# Canis lupus MSN Moesin

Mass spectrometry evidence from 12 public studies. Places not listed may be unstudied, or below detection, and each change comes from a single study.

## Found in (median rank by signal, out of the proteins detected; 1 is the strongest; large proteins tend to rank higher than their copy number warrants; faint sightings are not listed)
endothelial colony-forming cells | rank 65 of 7200 (1 study)
mammary tumor | rank 76 of 2000 (1 study)
mammary gland stroma | rank 81 of 160 (1 study)
SI-6 cells (Canis lupus familiaris with Influenza A virus) | rank 280 of 1300 (1 study)
MDCK cells (Canis lupus familiaris with Influenza A virus) | rank 280 of 1300 (1 study)

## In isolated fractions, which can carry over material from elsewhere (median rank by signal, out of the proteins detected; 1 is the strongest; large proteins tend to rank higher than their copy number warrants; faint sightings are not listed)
adipose-derived mesenchymal stem cells, culture medium | rank 18 of 580 (2 studies, 12 to 23)
MDCK cells, extracellular vesicles | rank 42 of 680 (2 studies, 7 to 78)
ileum, mucus | rank 120 of 3100 (1 study)
proximal colon, mucus | rank 140 of 3200 (1 study)
distal colon, mucus | rank 150 of 3600 (1 study)
jejunum, mucus | rank 150 of 3500 (1 study)
duodenum, mucus | rank 200 of 3300 (1 study)
cecum, mucus | rank 190 of 2700 (1 study)
dog uterine stromal cells, extracellular vesicles | rank 220 of 2200 (1 study)

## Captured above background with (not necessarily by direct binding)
streptavidin pull-downs from canine MDCK cells stably expressing OSBP-TurboID-HA vs streptavidin pull-downs from wild-type canine MDCK cells without TurboID; OSBP-TurboID vs wild-type cells without TurboID: 11x (n=3)
streptavidin pull-downs of APEX2 proximity-labelled proteins from MDCK-II cells; Pals1-APEX2-EGFP (0 min) vs NES-APEX2 control: 4.6x (n=4)